Caudal fin metabolites in adult zebrafish with and without antimicrobial treatment

To deplete their gut bacteria, adult zebrafish were housed in autoclaved water containing penicillin, streptomycin, kanamycin, ampicillin and amphotericin B, while controls received autoclaved water alone. The caudal fin was cut off with some attached muscle and profiled for polar metabolites by HILIC mass spectrometry in positive mode, using a targeted compound panel.

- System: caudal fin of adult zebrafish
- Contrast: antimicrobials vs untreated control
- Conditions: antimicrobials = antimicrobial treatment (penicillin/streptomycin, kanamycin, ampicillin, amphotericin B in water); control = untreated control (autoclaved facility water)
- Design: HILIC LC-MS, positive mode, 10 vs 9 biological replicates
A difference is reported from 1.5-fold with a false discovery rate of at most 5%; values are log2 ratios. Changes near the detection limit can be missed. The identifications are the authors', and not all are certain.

Of 32 compounds tested, none was higher and 2 lower in “antimicrobials” than in “control”.

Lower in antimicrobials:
Betaine: -0.9; Citrulline: -0.9.

Betaine, an osmolyte that fish obtain largely from the diet, and citrulline, which is mainly produced in the gut, both decrease. The fin sample carries some trunk muscle, so part of the signal may come from muscle.